== TXNL4A Thioredoxin-like protein in Sus scrofa ==

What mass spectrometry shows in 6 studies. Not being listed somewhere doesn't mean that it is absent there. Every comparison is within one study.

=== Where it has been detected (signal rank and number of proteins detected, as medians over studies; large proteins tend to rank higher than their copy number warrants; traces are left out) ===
* skeletal muscle; no. 1400 of 3000 (1 study)
* fermented sausage (Sus scrofa with Lactococcus lactis); no. 1200 of 1900 (1 study)
* lung; no. 2500 of 6100 (1 study)
* pancreatic ductal organoids; no. 3300 of 8300 (1 study)
* longissimus dorsi muscle; no. 2700 of 5100 (1 study)
* liver; no. 3200 of 5600 (1 study)

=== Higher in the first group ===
* 6 months vs 0 months old, large-body Lijiang pigs — longissimus dorsi muscle of large-body Lijiang pigs — 2.5x (n=3)
* 6 months vs 0 months old, small-body Lijiang pigs — longissimus dorsi muscle of small-body Lijiang pigs — 3.4x (n=3)